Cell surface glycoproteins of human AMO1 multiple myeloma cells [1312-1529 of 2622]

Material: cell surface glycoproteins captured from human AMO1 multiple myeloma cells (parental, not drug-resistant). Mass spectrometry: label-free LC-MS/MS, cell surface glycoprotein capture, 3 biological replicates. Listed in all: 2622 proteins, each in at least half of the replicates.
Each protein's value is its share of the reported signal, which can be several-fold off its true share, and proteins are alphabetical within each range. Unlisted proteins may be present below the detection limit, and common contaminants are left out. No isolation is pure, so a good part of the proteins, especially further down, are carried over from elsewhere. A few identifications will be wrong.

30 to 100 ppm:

| gene name | protein | known location |
| --- | --- | --- |
| AAAS | Aladin | nucleus and nuclear pore complex |
| ABCF1 | ATP-binding cassette sub-family F member 1 | cytoplasm and nucleus |
| ACADVL | Very long-chain specific acyl-CoA dehydrogenase, mitochondrial | mitochondrion |
| ACTR2 | Actin-related protein 2 | cytoplasm and cytoskeleton |
| ALG1 | Chitobiosyldiphosphodolichol beta-mannosyltransferase | endoplasmic reticulum |
| ALG2 | Alpha-1,3/1,6-mannosyltransferase ALG2 | endoplasmic reticulum |
| ALYREF | THO complex subunit 4 | nucleus and cytoplasm |
| ANKH | Mineralization regulator ANKH | cell membrane |
| ANP32E | Acidic leucine-rich nuclear phosphoprotein 32 family member E | cytoplasm and nucleus |
| ARF6 | ADP-ribosylation factor 6 | cytoplasm and cytosol |
| ARMT1 | Damage-control phosphatase ARMT1 |  |
| ASNS | Asparagine synthetase [glutamine-hydrolyzing] |  |
| ATL2 | Atlastin-2 | endoplasmic reticulum |
| ATP5F1EP2/ATP5F1E | ATP synthase subunit epsilon-like protein, mitochondrial | mitochondrion |
| ATP8B2 | Phospholipid-transporting ATPase ID | cell membrane and endoplasmic reticulum |
| AURKB | Aurora kinase B | nucleus and chromosome |
| BAG2 | BAG family molecular chaperone regulator 2 |  |
| BZW1 | eIF5-mimic protein 2 |  |
| CAPZB | F-actin-capping protein subunit beta | cytoplasm and cytoskeleton |
| CARMIL1 | F-actin-uncapping protein LRRC16A | cytoplasm and cytoskeleton |
| CDK11B/CDK11A | Cyclin-dependent kinase 11B | cytoplasm and nucleus |
| CDK5RAP3 | CDK5 regulatory subunit-associated protein 3 | endoplasmic reticulum and cytoplasm |
| CDK9 | Cyclin-dependent kinase 9 | nucleus and cytoplasm |
| CDKN2AIP | CDKN2A-interacting protein | nucleus and nucleoplasm |
| CERS6 | Ceramide synthase 6 | endoplasmic reticulum |
| CHD1L | Chromodomain-helicase-DNA-binding protein 1-like | nucleus and chromosome |
| CHID1 | Chitinase domain-containing protein 1 | secreted and lysosome |
| CHRM3 | Muscarinic acetylcholine receptor M3 | cell membrane and postsynaptic cell membrane |
| CLUH | Clustered mitochondria protein homolog | cytoplasm and cytoplasmic granule |
| CNOT3 | CCR4-NOT transcription complex subunit 3 | cytoplasm and nucleus |
| CNP | 2',3'-cyclic-nucleotide 3'-phosphodiesterase | membrane and melanosome |
| CNTNAP1 | Contactin-associated protein 1 | membrane and cell junction |
| COPG2 | Coatomer subunit gamma-2 | cytoplasm and cytosol |
| COPZ1 | Coatomer subunit zeta-1 | cytoplasm and Golgi |
| CPSF2 | Cleavage and polyadenylation specificity factor subunit 2 | nucleus |
| CSDE1 | Cold shock domain-containing protein E1 | cytoplasm and stress granule |
| CUL1 | Cullin-1 |  |
| DCK | Deoxycytidine kinase | nucleus |
| DCP1A | mRNA-decapping enzyme 1A | cytoplasm and p-body |
| DDX31 | ATP-dependent DNA helicase DDX31 | nucleus and nucleolus |
| DDX56 | Probable ATP-dependent RNA helicase DDX56 | nucleus and nucleolus |
| DECR1 | 2,4-dienoyl-CoA reductase [(3E)-enoyl-CoA-producing], mitochondrial | mitochondrion |
| DNAJA3 | DnaJ homolog subfamily A member 3, mitochondrial | mitochondrion and cytoplasm |
| DNAJC10 | DnaJ homolog subfamily C member 10 | endoplasmic reticulum |
| DNMT1 | DNA (cytosine-5)-methyltransferase 1 | nucleus |
| DNTTIP2 | Deoxynucleotidyltransferase terminal-interacting protein 2 | nucleus and nucleolus |
| DOCK10 | Dedicator of cytokinesis protein 10 | nucleus and cytoplasm |
| DOCK11 | Dedicator of cytokinesis protein 11 |  |
| DPY19L1 | Protein C-mannosyl-transferase DPY19L1 | endoplasmic reticulum |
| EDEM3 | ER degradation-enhancing alpha-mannosidase-like protein 3 | endoplasmic reticulum |
| EIF4G2 | Eukaryotic translation initiation factor 4 gamma 2 |  |
| EPB41L2 | Band 4.1-like protein 2 | cytoplasm and cytoskeleton |
| ERLIN1 | Erlin-1 | endoplasmic reticulum |
| ERP44 | Endoplasmic reticulum resident protein 44 | endoplasmic reticulum |
| EXOC4 | Exocyst complex component 4 | midbody and midbody ring |
| FKBP11 | Peptidyl-prolyl cis-trans isomerase FKBP11 | membrane |
| FKBP4 | Peptidyl-prolyl cis-trans isomerase FKBP4 | cytoplasm and cytosol |
| FKBP5 | Peptidyl-prolyl cis-trans isomerase FKBP5 | cytoplasm and nucleus |
| G6PD | Glucose-6-phosphate 1-dehydrogenase | cytoplasm and cytosol |
| GCAT | 2-amino-3-ketobutyrate coenzyme A ligase, mitochondrial | mitochondrion and nucleus |
| GFM1 | Elongation factor G, mitochondrial | mitochondrion |
| GMFG | Glia maturation factor gamma |  |
| GMPPA | Mannose-1-phosphate guanylyltransferase regulatory subunit alpha | cytoplasm |
| GPX7 | Glutathione peroxidase 7 | secreted |
| HACD2 | Very-long-chain (3R)-3-hydroxyacyl-CoA dehydratase 2 | endoplasmic reticulum |
| HELLS | Lymphoid-specific helicase | nucleus |
| HIP1R | Huntingtin-interacting protein 1-related protein | cytoplasm and perinuclear region |
| HSD17B7 | 3-keto-steroid reductase/17-beta-hydroxysteroid dehydrogenase 7 | endoplasmic reticulum |
| HSDL1 | Inactive hydroxysteroid dehydrogenase-like protein 1 | mitochondrion |
| ICAM5 | Intercellular adhesion molecule 5 | membrane |
| IDH3G | Isocitrate dehydrogenase [NAD] subunit gamma, mitochondrial | mitochondrion |
| IGF2BP3 | Insulin-like growth factor 2 mRNA-binding protein 3 | nucleus and cytoplasm |
| IKBIP | Inhibitor of nuclear factor kappa-B kinase-interacting protein | endoplasmic reticulum |
| IMP3 | U3 small nucleolar ribonucleoprotein protein IMP3 | nucleus and nucleolus |
| INTS5 | Integrator complex subunit 5 | nucleus and cytoplasm |
| IPO11 | Importin-11 | cytoplasm and nucleus |
| ITGB5 | Integrin beta-5 | cell membrane |
| KDELR1 | ER lumen protein-retaining receptor 1 | Golgi and cytoplasmic vesicle |
| KDM2A | Lysine-specific demethylase 2A | nucleus and nucleoplasm |
| L2HGDH | L-2-hydroxyglutarate dehydrogenase, mitochondrial | mitochondrion |
| LAX1 | Lymphocyte transmembrane adapter 1 | cell membrane |
| LRBA | Lipopolysaccharide-responsive and beige-like anchor protein | cell membrane and endoplasmic reticulum |
| M6PR | Cation-dependent mannose-6-phosphate receptor | lysosome |
| MAGEC1 | Melanoma-associated antigen C1 | cytoplasm |
| MAP2K3 | Dual specificity mitogen-activated protein kinase kinase 3 |  |
| MED23 | Mediator of RNA polymerase II transcription subunit 23 | nucleus |
| MGAT1 | Alpha-1,3-mannosyl-glycoprotein 2-beta-N-acetylglucosaminyltransferase | Golgi and cytoplasm |
| MGST1 | Microsomal glutathione S-transferase 1 | endoplasmic reticulum and mitochondrion |
| MGST3 | Glutathione S-transferase 3, mitochondrial | mitochondrion |
| MINK1 | Misshapen-like kinase 1 | cytoplasm and postsynaptic density |
| MPC2 | Mitochondrial pyruvate carrier 2 | mitochondrion |
| MRPL19 | Large ribosomal subunit protein bL19m | mitochondrion |
| MRPL21 | Large ribosomal subunit protein bL21m | mitochondrion |
| MRPL24 | Large ribosomal subunit protein uL24m | mitochondrion |
| MRPL4 | Large ribosomal subunit protein uL4m | mitochondrion |
| MRPS11 | Small ribosomal subunit protein uS11m | mitochondrion |
| MRPS16 | Small ribosomal subunit protein bS16m | mitochondrion |
| MRPS30 | Large ribosomal subunit protein mL65 | mitochondrion |
| MRPS7 | Small ribosomal subunit protein uS7m | mitochondrion |
| MTA1 | Metastasis-associated protein MTA1 | nucleus and cytoplasm |
| MTDH | Protein LYRIC | endoplasmic reticulum and nucleus |
| MTFP1 | Mitochondrial fission process protein 1 | mitochondrion |
| MTPAP | Poly(A) RNA polymerase, mitochondrial | cytoplasm and mitochondrion |
| MYO1F | Unconventional myosin-If |  |
| NARS1 | Asparagine--tRNA ligase, cytoplasmic | cytoplasm |
| NDUFAB1 | Acyl carrier protein, mitochondrial | mitochondrion |
| NDUFB5 | NADH dehydrogenase [ubiquinone] 1 beta subcomplex subunit 5, mitochondrial | mitochondrion |
| NDUFB9 | NADH dehydrogenase [ubiquinone] 1 beta subcomplex subunit 9 | mitochondrion |
| NDUFS4 | NADH dehydrogenase [ubiquinone] iron-sulfur protein 4, mitochondrial | mitochondrion |
| NDUFS6 | NADH dehydrogenase [ubiquinone] iron-sulfur protein 6, mitochondrial | mitochondrion |
| NECTIN3 | Nectin-3 | cell membrane and postsynaptic cell membrane |
| NEK7 | Serine/threonine-protein kinase Nek7 | nucleus and cytoplasm |
| NEPRO | Nucleolus and neural progenitor protein | nucleus and nucleolus |
| NFS1 | Cysteine desulfurase | mitochondrion and cytoplasm |
| NSUN5 | 28S rRNA (cytosine-C(5))-methyltransferase | nucleus and nucleolus |
| NT5E | 5'-nucleotidase | cell membrane |
| NUP88 | Nuclear pore complex protein Nup88 | nucleus and nuclear pore complex |
| OSBP | Oxysterol-binding protein 1 | cytoplasm and cytosol |
| OSGEP | tRNA N6-adenosine threonylcarbamoyltransferase | cytoplasm and nucleus |
| OTUB1 | Ubiquitin thioesterase OTUB1 | cytoplasm |
| PA2G4 | Proliferation-associated protein 2G4 | cytoplasm and nucleus |
| PCID2 | PCI domain-containing protein 2 | cytoplasm and nucleus |
| PCYOX1 | Prenylcysteine oxidase 1 | lysosome |
| PDHX | Pyruvate dehydrogenase protein X component, mitochondrial | mitochondrion |
| PDIA5 | Protein disulfide-isomerase A5 | endoplasmic reticulum |
| PELO | Protein pelota homolog | cytoplasm |
| PEX11B | Peroxisomal membrane protein 11B | peroxisome |
| PHF5A | PHD finger-like domain-containing protein 5A | nucleus |
| PI4KA | Phosphatidylinositol 4-kinase alpha | cytoplasm and cell membrane |
| PML | Protein PML | nucleus and nucleoplasm |
| POLD3 | DNA polymerase delta subunit 3 | cytoplasm and nucleus |
| POLR1A | DNA-directed RNA polymerase I subunit RPA1 | nucleus and nucleolus |
| POLR2H | DNA-directed RNA polymerases I, II, and III subunit RPABC3 | nucleus and nucleolus |
| POP4 | Ribonuclease P protein subunit p29 | nucleus and nucleolus |
| PPIB | Peptidyl-prolyl cis-trans isomerase B | virion and endoplasmic reticulum |
| PPM1F | Protein phosphatase 1F |  |
| PPP1CB | Serine/threonine-protein phosphatase PP1-beta catalytic subunit | cytoplasm and nucleus |
| PPP3CA/PPP3CB | Protein phosphatase 3 catalytic subunit alpha | cytoplasm and cell membrane |
| PPP4R3A | Serine/threonine-protein phosphatase 4 regulatory subunit 3A | cytoplasm and cytoskeleton |
| PRKACB | cAMP-dependent protein kinase catalytic subunit beta | cytoplasm and cell membrane |
| PRPSAP2 | Phosphoribosyl pyrophosphate synthase-associated protein 2 |  |
| PSMD10 | 26S proteasome non-ATPase regulatory subunit 10 | cytoplasm and nucleus |
| PTPMT1 | Phosphatidylglycerophosphatase and protein-tyrosine phosphatase 1 | mitochondrion |
| RAB21 | Ras-related protein Rab-21 | endoplasmic reticulum and Golgi |
| RAB35 | Ras-related protein Rab-35 | cell membrane and membrane |
| RAB5C | Ras-related protein Rab-5C | cell membrane and early endosome membrane |
| RASA4/RASA4B | Ras GTPase-activating protein 4 | cytoplasm and cytosol |
| RBM28 | RNA-binding protein 28 | nucleus and nucleolus |
| RCL1 | RNA 3'-terminal phosphate cyclase-like protein | nucleus and nucleolus |
| RDH11 | Retinol dehydrogenase 11 | endoplasmic reticulum |
| RDH13 | Retinol dehydrogenase 13 | mitochondrion |
| REPIN1 | DNA-binding protein REPIN1 | nucleus and cytoplasm |
| RFC4 | Replication factor C subunit 4 | nucleus |
| RHOG | Rho-related GTP-binding protein RhoG | cell membrane |
| RIC8A | Chaperone Ric-8A | cytoplasm and cell cortex |
| RNASEH1 | Ribonuclease H1 | cytoplasm |
| RPL36AL | Ribosomal protein eL42-like | cytoplasm |
| RPS6KA3 | Ribosomal protein S6 kinase alpha-3 | nucleus and cytoplasm |
| RTN3 | Reticulon-3 | endoplasmic reticulum and Golgi |
| SACM1L | Phosphatidylinositol-3-phosphatase SAC1 | endoplasmic reticulum and Golgi |
| SARM1 | NAD(+) hydrolase SARM1 | cytoplasm and cell projection |
| SCFD1 | Sec1 family domain-containing protein 1 | cytoplasm and endoplasmic reticulum |
| SDF2 | Stromal cell-derived factor 2 | secreted |
| SDHB | Succinate dehydrogenase [ubiquinone] iron-sulfur subunit, mitochondrial | mitochondrion |
| SEC24C | Protein transport protein Sec24C | cytoplasmic vesicle and copii-coated vesicle membrane |
| SFXN4 | Sideroflexin-4 | mitochondrion |
| SIRPA/SIRPB1 | Tyrosine-protein phosphatase non-receptor type substrate 1 | membrane |
| SLC12A7 | Solute carrier family 12 member 7 | cell membrane |
| SLC16A3 | Monocarboxylate transporter 4 | cell membrane and basolateral cell membrane |
| SLC1A3 | Excitatory amino acid transporter 1 | cell membrane |
| SLC20A1 | Sodium-dependent phosphate transporter 1 | cell membrane |
| SLC30A7 | Zinc transporter 7 | Golgi and cytoplasmic vesicle |
| SLC33A1 | Acetyl-coenzyme A transporter 1 | endoplasmic reticulum |
| SLC39A14 | Metal cation symporter ZIP14 | cell membrane and apical cell membrane |
| SLC39A7 | Zinc transporter SLC39A7 | endoplasmic reticulum and Golgi |
| SLCO3A1 | Solute carrier organic anion transporter family member 3A1 | basolateral cell membrane and apical cell membrane |
| SLCO4A1 | Solute carrier organic anion transporter family member 4A1 | cell membrane |
| SMARCB1 | SWI/SNF-related matrix-associated actin-dependent regulator of chromatin subfamily B member 1 | nucleus |
| SNRPA | U1 small nuclear ribonucleoprotein A | nucleus |
| SNRPF | Small nuclear ribonucleoprotein F | cytoplasm and cytosol |
| SPNS1 | Protein spinster homolog 1 | lysosome and mitochondrion |
| SRRT | Serrate RNA effector molecule homolog | nucleus and nucleoplasm |
| STAT2 | Signal transducer and activator of transcription 2 | cytoplasm and nucleus |
| STEAP3 | Metalloreductase STEAP3 | endosome membrane |
| STIM1 | Stromal interaction molecule 1 | cell membrane and endoplasmic reticulum |
| STK26 | Serine/threonine-protein kinase 26 | cytoplasm and Golgi |
| SUSD3 | Sushi domain-containing protein 3 | cell membrane |
| SYNE3 | Nesprin-3 | nucleus and rough endoplasmic reticulum |
| SYPL1 | Synaptophysin-like protein 1 | cytoplasmic vesicle membrane and melanosome |
| TAGLN2 | Transgelin-2 |  |
| TAMM41 | Phosphatidate cytidylyltransferase, mitochondrial | mitochondrion |
| TBC1D15 | TBC1 domain family member 15 | cytoplasm |
| TCERG1 | Transcription elongation regulator 1 | nucleus |
| TELO2 | Telomere length regulation protein TEL2 homolog | cytoplasm and membrane |
| TFB2M | Dimethyladenosine transferase 2, mitochondrial | mitochondrion |
| TFIP11 | Tuftelin-interacting protein 11 | cytoplasm and nucleus |
| TIMM23/TIMM23B | Mitochondrial import inner membrane translocase subunit Tim23 | mitochondrion |
| TIMMDC1 | Complex I assembly factor TIMMDC1, mitochondrial | mitochondrion |
| TM9SF2 | Transmembrane 9 superfamily member 2 | endosome membrane and Golgi |
| TMC6 | Transmembrane channel-like protein 6 | endoplasmic reticulum and Golgi |
| TMED4 | Transmembrane emp24 domain-containing protein 4 | endoplasmic reticulum |
| TMEM161A | Transmembrane protein 161A | membrane |
| TMEM214 | Transmembrane protein 214 | endoplasmic reticulum |
| TRABD | TraB domain-containing protein |  |
| TRADD | Tumor necrosis factor receptor type 1-associated DEATH domain protein | nucleus and cytoplasm |
| TRPM7 | Transient receptor potential cation channel subfamily M member 7 | cell membrane and cytoplasmic vesicle membrane |
| TRRAP | Transformation/transcription domain-associated protein | nucleus |
| TSFM | Elongation factor Ts, mitochondrial | mitochondrion |
| TSPAN14 | Tetraspanin-14 | cell membrane |
| TTLL12 | Tubulin--tyrosine ligase-like protein 12 | cytoplasm and midbody |
| UCHL5 | Ubiquitin carboxyl-terminal hydrolase isozyme L5 | cytoplasm and nucleus |
| UGGT1 | UDP-glucose:glycoprotein glucosyltransferase 1 | endoplasmic reticulum |
| UQCR10 | Cytochrome b-c1 complex subunit 9 | mitochondrion |
| WDR18 | WD repeat-containing protein 18 | nucleus and nucleolus |
| WDR33 | pre-mRNA 3' end processing protein WDR33 | nucleus |
| YME1L1 | ATP-dependent zinc metalloprotease YME1L1 | mitochondrion |
| ZC3H4 | Zinc finger CCCH domain-containing protein 4 | chromosome |
| ZNF512 | Zinc finger protein 512 | nucleus |